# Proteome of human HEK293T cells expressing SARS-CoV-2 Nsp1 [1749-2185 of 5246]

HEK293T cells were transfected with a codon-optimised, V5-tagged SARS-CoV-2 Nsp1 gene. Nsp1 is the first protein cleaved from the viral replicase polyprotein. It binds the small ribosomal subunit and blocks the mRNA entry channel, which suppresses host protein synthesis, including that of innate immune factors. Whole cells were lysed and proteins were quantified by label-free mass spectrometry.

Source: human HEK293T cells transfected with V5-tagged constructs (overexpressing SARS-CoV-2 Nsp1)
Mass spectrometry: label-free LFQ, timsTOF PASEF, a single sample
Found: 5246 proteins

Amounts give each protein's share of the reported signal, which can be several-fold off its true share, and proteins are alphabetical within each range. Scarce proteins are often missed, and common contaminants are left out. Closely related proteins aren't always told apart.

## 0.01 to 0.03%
Symbol	Description
AASDHPPT	L-aminoadipate-semialdehyde dehydrogenase-phosphopantetheinyl transferase
ABHD10	Palmitoyl-protein thioesterase ABHD10, mitochondrial
ACO1	Cytoplasmic aconitate hydratase
ACOT9	Acyl-coenzyme A thioesterase 9, mitochondrial
ADI1	Acireductone dioxygenase
ADNP	Activity-dependent neuroprotector homeobox protein
AGPAT1	1-acyl-sn-glycerol-3-phosphate acyltransferase alpha
AIMP1	Aminoacyl tRNA synthase complex-interacting multifunctional protein 1
AKAP8	A-kinase anchor protein 8
ALDH3A2	Aldehyde dehydrogenase family 3 member A2
ALG6	Dolichyl pyrophosphate Man9GlcNAc2 alpha-1,3-glucosyltransferase
ANAPC7	Anaphase-promoting complex subunit 7
ANKRD17	Ankyrin repeat domain-containing protein 17
ANKRD28	Serine/threonine-protein phosphatase 6 regulatory ankyrin repeat subunit A
ANXA7	Annexin A7
APEH	Acylamino-acid-releasing enzyme
ARHGEF10	Rho guanine nucleotide exchange factor 10
ARL3	ADP-ribosylation factor-like protein 3
ARMT1	Damage-control phosphatase ARMT1
ARPC5L	Actin-related protein 2/3 complex subunit 5-like protein
ATAD3A	ATPase family AAA domain-containing protein 3A
ATG2B	Autophagy-related protein 2 homolog B
ATG7	Ubiquitin-like modifier-activating enzyme ATG7
ATP13A1	Endoplasmic reticulum transmembrane helix translocase
ATP2B4	Plasma membrane calcium-transporting ATPase 4
AUP1	Lipid droplet-regulating VLDL assembly factor AUP1
BAZ1A	Bromodomain adjacent to zinc finger domain protein 1A
BCKDHA	2-oxoisovalerate dehydrogenase subunit alpha, mitochondrial
BCKDHB	2-oxoisovalerate dehydrogenase subunit beta, mitochondrial
BCS1L	Mitochondrial chaperone BCS1
BLOC1S4	Biogenesis of lysosome-related organelles complex 1 subunit 4
BMI1	Polycomb complex protein BMI-1
BPNT2	Golgi-resident adenosine 3',5'-bisphosphate 3'-phosphatase
BPTF	Nucleosome-remodeling factor subunit BPTF
CARS2	Probable cysteine--tRNA ligase, mitochondrial
CBX1	Chromobox protein homolog 1
CCDC134	Coiled-coil domain-containing protein 134
CCDC32	Coiled-coil domain-containing protein 32
CCDC43	Coiled-coil domain-containing protein 43
CDC42EP1	Cdc42 effector protein 1
CDC73	Parafibromin
CDH2	Cadherin-2
CEBPZ	CCAAT/enhancer-binding protein zeta
CEP131	Centrosomal protein of 131 kDa
CFAP36	Cilia- and flagella-associated protein 36
CHCHD6	MICOS complex subunit MIC25
CHD1	Chromodomain-helicase-DNA-binding protein 1
CLASP2	CLIP-associating protein 2
CLPB	Mitochondrial disaggregase
CLPTM1	Putative lipid scramblase CLPTM1
COA3	Cytochrome c oxidase assembly factor 3 homolog, mitochondrial
COG7	Conserved oligomeric Golgi complex subunit 7
COLGALT1	Procollagen galactosyltransferase 1
COX15	Heme A synthase COX15
CPSF3	Cleavage and polyadenylation specificity factor subunit 3
CRAT	Carnitine O-acetyltransferase
CTNNBL1	Beta-catenin-like protein 1
CTSB	Cathepsin B
CTSD	Cathepsin D
CUL5	Cullin-5
CWF19L1	CWF19-like protein 1
CYB5R1	NADH-cytochrome b5 reductase 1
DAP	Death-associated protein 1
DBT	Lipoamide acyltransferase component of branched-chain alpha-keto acid dehydrogenase complex, mitochondrial
DDB1	DNA damage-binding protein 1
DDX55	ATP-dependent RNA helicase DDX55
DENR	Density-regulated protein
DHCR24	Delta(24)-sterol reductase
DNMT3B	DNA (cytosine-5)-methyltransferase 3B
DNTTIP2	Deoxynucleotidyltransferase terminal-interacting protein 2
DOCK4	Dedicator of cytokinesis protein 4
DSG2	Desmoglein-2
DSP	Desmoplakin
DUSP12	Dual specificity protein phosphatase 12
DYNLRB1	Dynein light chain roadblock-type 1
EEF1A2	Elongation factor 1-alpha 2
ELOB	Elongin-B
ELP1	Elongator complex protein 1
ENOPH1	Enolase-phosphatase E1
ERGIC2	Endoplasmic reticulum-Golgi intermediate compartment protein 2
ERI3	ERI1 exoribonuclease 3
ERO1A	ERO1-like protein alpha
ERP29	Endoplasmic reticulum resident protein 29
EXOC1	Exocyst complex component 1
EXOC4	Exocyst complex component 4
EXOC8	Exocyst complex component 8
EXOSC4	Exosome complex component RRP41
EXOSC5	Exosome complex component RRP46
EXOSC7	Exosome complex component RRP42
FADD	FAS-associated death domain protein
FAHD2A	Oxaloacetate tautomerase FAHD2A, mitochondrial
FASTKD2	FAST kinase domain-containing protein 2, mitochondrial
FLII	Protein flightless-1 homolog
FLOT1	Flotillin-1
FMNL2	Formin-like protein 2
FOXK1	Forkhead box protein K1
FSCN1	Fascin
GAPVD1	GTPase-activating protein and VPS9 domain-containing protein 1
GAR1	H/ACA ribonucleoprotein complex subunit 1
GBF1	Golgi-specific brefeldin A-resistance guanine nucleotide exchange factor 1
GCSH	Glycine cleavage system H protein, mitochondrial
GLG1	Golgi apparatus protein 1
GMPPA	Mannose-1-phosphate guanylyltransferase regulatory subunit alpha
GNL1	Guanine nucleotide-binding protein-like 1
GNL3	Guanine nucleotide-binding protein-like 3
GPD2	Glycerol-3-phosphate dehydrogenase, mitochondrial
GRSF1	G-rich sequence factor 1
GTF2E2	Transcription initiation factor IIE subunit beta
GTF2F1	General transcription factor IIF subunit 1
GYS1	Glycogen [starch] synthase, muscle
HAX1	HCLS1-associated protein X-1
HDHD2	Haloacid dehalogenase-like hydrolase domain-containing protein 2
HMG20A	High mobility group protein 20A
HNRNPUL2	Heterogeneous nuclear ribonucleoprotein U-like protein 2
HSBP1	Heat shock factor-binding protein 1
HSCB	Iron-sulfur cluster co-chaperone protein HscB
IBA57	Iron-sulfur cluster assembly factor IBA57, mitochondrial
IBTK	Inhibitor of Bruton tyrosine kinase
IK	Protein Red
ILKAP	Integrin-linked kinase-associated serine/threonine phosphatase 2C
IMP4	U3 small nucleolar ribonucleoprotein protein IMP4
INTS3	Integrator complex subunit 3
INTS4	Integrator complex subunit 4
IWS1	Protein IWS1 homolog
KAT7	Histone acetyltransferase KAT7
KCMF1	E3 ubiquitin-protein ligase KCMF1
KIF21A	Kinesin-like protein KIF21A
KIF4A/KIF4B	Chromosome-associated kinesin KIF4A
KIF7	Kinesin-like protein KIF7
KNOP1	Lysine-rich nucleolar protein 1
LYPLA1	Acyl-protein thioesterase 1
LYPLA2	Acyl-protein thioesterase 2
LYRM7	Complex III assembly factor LYRM7
LZTFL1	Leucine zipper transcription factor-like protein 1
MAIP1	m-AAA protease-interacting protein 1, mitochondrial
MAN2B1	Lysosomal alpha-mannosidase
MAP1B	Microtubule-associated protein 1B
MAPK1	Mitogen-activated protein kinase 1
MARK2	Serine/threonine-protein kinase MARK2
MCMBP	Mini-chromosome maintenance complex-binding protein
MECR	Enoyl-[acyl-carrier-protein] reductase, mitochondrial
MESD	LRP chaperone MESD
MFAP1	Microfibrillar-associated protein 1
MIA3	Transport and Golgi organization protein 1 homolog
MMGT1	ER membrane protein complex subunit 5
MOV10	Helicase MOV-10
MPHOSPH8	M-phase phosphoprotein 8
MRI1	Methylthioribose-1-phosphate isomerase
MRPL19	Large ribosomal subunit protein bL19m
MRPL27	Large ribosomal subunit protein bL27m
MRPL3	Large ribosomal subunit protein uL3m
MRPL30	Large ribosomal subunit protein uL30m
MRPL37	Large ribosomal subunit protein mL37
MRPS22	Small ribosomal subunit protein mS22
MRPS25	Small ribosomal subunit protein mS25
MT-ND1	NADH-ubiquinone oxidoreductase chain 1
MT-ND5	NADH-ubiquinone oxidoreductase chain 5
MTRF1	Peptide chain release factor 1, mitochondrial
MUC16	Mucin-16
MYO5A	Unconventional myosin-Va
NAE1	NEDD8-activating enzyme E1 regulatory subunit
NCOR1	Nuclear receptor corepressor 1
NDC1	Nucleoporin NDC1
NDUFS8	NADH dehydrogenase [ubiquinone] iron-sulfur protein 8, mitochondrial
NELFCD	Negative elongation factor C/D
NENF	Neudesin
NHLRC2	NHL repeat-containing protein 2
NIPBL	Nipped-B-like protein
NIPSNAP1	Protein NipSnap homolog 1
NIPSNAP3A	Protein NipSnap homolog 3A
NISCH	Nischarin
NOC4L	Nucleolar complex protein 4 homolog
NOL10	Nucleolar protein 10
NOL6	Nucleolar protein 6
NOL8	Nucleolar protein 8
NOP14	Nucleolar protein 14
NSFL1C	NSFL1 cofactor p47
NSRP1	Nuclear speckle splicing regulatory protein 1
NUBP1	Cytosolic Fe-S cluster assembly factor NUBP1
NUBPL	Iron-sulfur cluster transfer protein NUBPL
NUDT1	Oxidized purine nucleoside triphosphate hydrolase
NUFIP2	FMR1-interacting protein NUFIP2
NUP107	Nuclear pore complex protein Nup107
NUP85	Nuclear pore complex protein Nup85
OGFR	Opioid growth factor receptor
OGT	UDP-N-acetylglucosamine--peptide N-acetylglucosaminyltransferase 110 kDa subunit
PAIP1	Polyadenylate-binding protein-interacting protein 1
PALD1	Paladin
PALS1	Protein PALS1
PBRM1	Protein polybromo-1
PCF11	Pre-mRNA cleavage complex 2 protein Pcf11
PDE12	2',5'-phosphodiesterase 12
PDS5B	Sister chromatid cohesion protein PDS5 homolog B
PEX3	Peroxisomal biogenesis factor 3
PFKL	ATP-dependent 6-phosphofructokinase, liver type
PGLS	6-phosphogluconolactonase
PGM3	Phosphoacetylglucosamine mutase
PLEC	Plectin
POLR1A	DNA-directed RNA polymerase I subunit RPA1
POLR1C	DNA-directed RNA polymerases I and III subunit RPAC1
POM121C	Nuclear envelope pore membrane protein POM 121C
PPT1	Palmitoyl-protein thioesterase 1
PRCP	Lysosomal Pro-X carboxypeptidase
PREPL	Prolyl endopeptidase-like
PRKACA	cAMP-dependent protein kinase catalytic subunit alpha
PRPF38B	Pre-mRNA-splicing factor 38B
PRPF4	U4/U6 small nuclear ribonucleoprotein Prp4
PRRC2C	Protein PRRC2C
PRXL2A	Peroxiredoxin-like 2A
PTCD3	Small ribosomal subunit protein mS39
PTGES2	Prostaglandin E synthase 2
PTPN1	Tyrosine-protein phosphatase non-receptor type 1
PTPN11	Tyrosine-protein phosphatase non-receptor type 11
PTPN13	Tyrosine-protein phosphatase non-receptor type 13
PYCR3	Pyrroline-5-carboxylate reductase 3
QDPR	Dihydropteridine reductase
RAB2A	Ras-related protein Rab-2A
RAB3GAP1	Rab3 GTPase-activating protein catalytic subunit
RAD54L2	Helicase ARIP4
RBM22	Pre-mRNA-splicing factor RBM22
RBM28	RNA-binding protein 28
RDH10	Retinol dehydrogenase 10
RDH11	Retinol dehydrogenase 11
RIF1	Telomere-associated protein RIF1
RMI1	RecQ-mediated genome instability protein 1
RNASEH2B	Ribonuclease H2 subunit B
RNASET2	Ribonuclease T2
RPL36	Large ribosomal subunit protein eL36
RPP38	Ribonuclease P protein subunit p38
RPRD2	Regulation of nuclear pre-mRNA domain-containing protein 2
RRP9	U3 small nucleolar RNA-interacting protein 2
SAP18	Histone deacetylase complex subunit SAP18
SAR1B	Small COPII coat GTPase SAR1B
SARM1	NAD(+) hydrolase SARM1
SCAF11	Protein SCAF11
SCARB2	Lysosome membrane protein 2
SCYL1	N-terminal kinase-like protein
SCYL3	Protein-associating with the carboxyl-terminal domain of ezrin
SELENOF	Selenoprotein F
SF3B4	Splicing factor 3B subunit 4
SHPK	Sedoheptulokinase
SIN3A	Paired amphipathic helix protein Sin3a
SLC25A3	Solute carrier family 25 member 3
SNRPA	U1 small nuclear ribonucleoprotein A
SNRPB2	U2 small nuclear ribonucleoprotein B''
SNX9	Sorting nexin-9
SOAT1	Sterol O-acyltransferase 1
SRP68	Signal recognition particle subunit SRP68
SRPK1	SRSF protein kinase 1
SSR1	Translocon-associated protein subunit alpha
STAT1	Signal transducer and activator of transcription 1-alpha/beta
STRBP	Spermatid perinuclear RNA-binding protein
STRIP1	Striatin-interacting protein 1
STT3A	Dolichyl-diphosphooligosaccharide--protein glycosyltransferase subunit STT3A
STX4	Syntaxin-4
SUCLG2	Succinate--CoA ligase [GDP-forming] subunit beta, mitochondrial
SUGP2	SURP and G-patch domain-containing protein 2
TAB1	TGF-beta-activated kinase 1 and MAP3K7-binding protein 1
TAMM41	Phosphatidate cytidylyltransferase, mitochondrial
TATDN1	Deoxyribonuclease TATDN1
TBC1D13	TBC1 domain family member 13
TBC1D4	TBC1 domain family member 4
TES	Testin
TFAM	Transcription factor A, mitochondrial
TFIP11	Tuftelin-interacting protein 11
THOC3	THO complex subunit 3
THOC7	THO complex subunit 7
THYN1	Thymocyte nuclear protein 1
TJP1	Tight junction protein 1
TKFC	Triokinase/FMN cyclase
TLE3	Transducin-like enhancer protein 3
TPD52	Tumor protein D52
TRAFD1	TRAF-type zinc finger domain-containing protein 1
TRIP12	E3 ubiquitin-protein ligase TRIP12
TRMT6	tRNA (adenine(58)-N(1))-methyltransferase non-catalytic subunit TRM6
TXLNG	Gamma-taxilin
UBE2Q1	Ubiquitin-conjugating enzyme E2 Q1
UBL4A	Ubiquitin-like protein 4A
UBLCP1	Ubiquitin-like domain-containing CTD phosphatase 1
UGDH	UDP-glucose 6-dehydrogenase
UNC45A	Protein unc-45 homolog A
UQCR10	Cytochrome b-c1 complex subunit 9
URB1	Nucleolar pre-ribosomal-associated protein 1
USP15	Ubiquitin carboxyl-terminal hydrolase 15
VAMP7	Vesicle-associated membrane protein 7
WDR5	WD repeat-containing protein 5
WNK1	Serine/threonine-protein kinase WNK1
XPNPEP3	Xaa-Pro aminopeptidase 3
YTHDC1	YTH domain-containing protein 1
YTHDF3	YTH domain-containing family protein 3
ZC3H14	Zinc finger CCCH domain-containing protein 14
ZNF280C	Zinc finger protein 280C
ZNF787	Zinc finger protein 787
ZYG11B	Protein zyg-11 homolog B

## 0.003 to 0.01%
Gene	Description
ABCB7	Iron-sulfur clusters transporter ABCB7, mitochondrial
ABI1	Abl interactor 1
ACAD11	Acyl-CoA dehydrogenase family member 11
ACTL6A	Actin-like protein 6A
ADGRL2	Adhesion G protein-coupled receptor L2
ALDH16A1	Aldehyde dehydrogenase family 16 member A1
ALDH1A2	Retinal dehydrogenase 2
ALG1	Chitobiosyldiphosphodolichol beta-mannosyltransferase
ALKBH5	RNA demethylase ALKBH5
APOO	MICOS complex subunit MIC26
ATP5PO	ATP synthase peripheral stalk subunit OSCP, mitochondrial
BAG5	BAG family molecular chaperone regulator 5
BRD3	Bromodomain-containing protein 3
C2orf49	Ashwin
CBL	E3 ubiquitin-protein ligase CBL
CD276	CD276 antigen
CHN1	N-chimaerin
CIRBP	Cold-inducible RNA-binding protein
CIZ1	Cip1-interacting zinc finger protein
CLIP1	CAP-Gly domain-containing linker protein 1
COASY	Bifunctional coenzyme A synthase
CRCP	DNA-directed RNA polymerase III subunit RPC9
CSRP2	Cysteine and glycine-rich protein 2
CTR9	RNA polymerase-associated protein CTR9 homolog
CYFIP2	Cytoplasmic FMR1-interacting protein 2
DDX24	ATP-dependent RNA helicase DDX24
DDX27	Probable ATP-dependent RNA helicase DDX27
DHRS7B	Dehydrogenase/reductase SDR family member 7B
DHX29	ATP-dependent RNA helicase DHX29
DHX8	ATP-dependent RNA helicase DHX8
DNAJC10	DnaJ homolog subfamily C member 10
DNPEP	Aspartyl aminopeptidase
DOCK7	Dedicator of cytokinesis protein 7
DPM1	Dolichol-phosphate mannosyltransferase subunit 1
EIF2D	Eukaryotic translation initiation factor 2D
EIF2S2	Eukaryotic translation initiation factor 2 subunit 2
EXOC2	Exocyst complex component 2
FTH1	Ferritin heavy chain
GLRX5	Glutaredoxin-related protein 5, mitochondrial
GMPR2	GMP reductase 2
GORASP2	Golgi reassembly-stacking protein 2
GYG1	Glycogenin-1
HASPIN	Serine/threonine-protein kinase haspin
HIKESHI	Protein Hikeshi
HPF1	Histone PARylation factor 1
HSPA14	Heat shock 70 kDa protein 14
HYPK	Huntingtin-interacting protein K
IDE	Insulin-degrading enzyme
INTS1	Integrator complex subunit 1
INTS10	Integrator complex subunit 10
ITCH	E3 ubiquitin-protein ligase Itchy homolog
ITGA5	Integrin alpha-5
KIF23	Kinesin-like protein KIF23
KMT2A	Histone-lysine N-methyltransferase 2A
KNTC1	Kinetochore-associated protein 1
LARP7	La-related protein 7
M6PR	Cation-dependent mannose-6-phosphate receptor
MAGOH/MAGOHB	Protein mago nashi homolog
MAPKAPK2	MAP kinase-activated protein kinase 2
MARS2	Methionine--tRNA ligase, mitochondrial
MCRIP1	Mapk-regulated corepressor-interacting protein 1
MIPEP	Mitochondrial intermediate peptidase
MRPL49	Large ribosomal subunit protein mL49
MRPS14	Small ribosomal subunit protein uS14m
NDUFA7	NADH dehydrogenase [ubiquinone] 1 alpha subcomplex subunit 7
NEFL	Neurofilament light polypeptide
NEK7	Serine/threonine-protein kinase Nek7
NIF3L1	NIF3-like protein 1
NIT2	Omega-amidase NIT2
NPC1	NPC intracellular cholesterol transporter 1
NSD2	Histone-lysine N-methyltransferase NSD2
NT5DC3	5'-nucleotidase domain-containing protein 3
NXF1	Nuclear RNA export factor 1
NXN	Nucleoredoxin
OTUD6B	Deubiquitinase OTUD6B
PALS2	Protein PALS2
PEX19	Peroxisomal biogenesis factor 19
PHF5A	PHD finger-like domain-containing protein 5A
PLOD1	Procollagen-lysine,2-oxoglutarate 5-dioxygenase 1
PNPO	Pyridoxine-5'-phosphate oxidase
POLD1	DNA polymerase delta catalytic subunit
POLR1F	DNA-directed RNA polymerase I subunit RPA43
POLRMT	DNA-directed RNA polymerase, mitochondrial
PPIL4	Peptidyl-prolyl cis-trans isomerase-like 4
PPP2R1B	Serine/threonine-protein phosphatase 2A 65 kDa regulatory subunit A beta isoform
PPP2R2A	Serine/threonine-protein phosphatase 2A 55 kDa regulatory subunit B alpha isoform
PPWD1	Peptidylprolyl isomerase domain and WD repeat-containing protein 1
PRPF38A	Pre-mRNA-splicing factor 38A
PRTFDC1	Phosphoribosyltransferase domain-containing protein 1
PSME2	Proteasome activator complex subunit 2
PSMG3	Proteasome assembly chaperone 3
PUS1	Pseudouridylate synthase 1 homolog
RABGAP1	Rab GTPase-activating protein 1
RADX	RPA-related protein RADX
RANBP3	Ran-binding protein 3
RASA1	Ras GTPase-activating protein 1
RBM10	RNA-binding protein 10
RHOT2	Mitochondrial Rho GTPase 2
RIMOC1	RAB7A-interacting MON1-CCZ1 complex subunit 1
RING1	E3 ubiquitin-protein ligase RING1
RNF168	E3 ubiquitin-protein ligase RNF168
RNPS1	RNA-binding protein with serine-rich domain 1
RPL22L1	Ribosomal protein eL22-like
RUFY1	RUN and FYVE domain-containing protein 1
SARS2	Serine--tRNA ligase, mitochondrial
SDAD1	Protein SDA1 homolog
SDF2L1	Stromal cell-derived factor 2-like protein 1
SDHC	Succinate dehydrogenase cytochrome b560 subunit, mitochondrial
SEPTIN9	Septin-9
SIGMAR1	Sigma non-opioid intracellular receptor 1
SNX1	Sorting nexin-1
SNX27	Sorting nexin-27
SNX4	Sorting nexin-4
SRSF5	Serine/arginine-rich splicing factor 5
SSU72	RNA polymerase II subunit A C-terminal domain phosphatase SSU72
STIM1	Stromal interaction molecule 1
STRN3	Striatin-3
SUPT6H	Transcription elongation factor SPT6
TASOR	Protein TASOR
TBCD	Tubulin-specific chaperone D
TERF2IP	Telomeric repeat-binding factor 2-interacting protein 1
THUMPD1	THUMP domain-containing protein 1
TMED3	Transmembrane emp24 domain-containing protein 3
TMED5	Transmembrane emp24 domain-containing protein 5
TMEM43	Transmembrane protein 43
TOMM20	Mitochondrial import receptor subunit TOM20 homolog
TRIP13	Pachytene checkpoint protein 2 homolog
TRMT2A	tRNA (uracil-5-)-methyltransferase homolog A
UBE2O	(E3-independent) E2 ubiquitin-conjugating enzyme
UBE2V1	Ubiquitin-conjugating enzyme E2 variant 1
UBE3C	Ubiquitin-protein ligase E3C
UBQLN4	Ubiquilin-4
UBR4	E3 ubiquitin-protein ligase UBR4
UBXN1	UBX domain-containing protein 1
UROD	Uroporphyrinogen decarboxylase
UTP20	Small subunit processome component 20 homolog
VPS36	Vacuolar protein-sorting-associated protein 36
WAC	WW domain-containing adapter protein with coiled-coil
ZFAND1	AN1-type zinc finger protein 1
ZFHX4	Zinc finger homeobox protein 4
ZNF148	Zinc finger protein 148
ZNF598	E3 ubiquitin-protein ligase ZNF598
ZNF622	Cytoplasmic 60S subunit biogenesis factor ZNF622